# TG 19:1_18:2_18:3

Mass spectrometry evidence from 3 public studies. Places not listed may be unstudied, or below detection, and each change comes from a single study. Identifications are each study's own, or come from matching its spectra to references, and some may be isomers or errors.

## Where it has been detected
- fruit (Fragaria x ananassa) | 1 study
- liver (Mus musculus) | 1 study
- adipose tissue (Mus musculus) | 1 study
- fruit (Solanum lycopersicum) | 1 study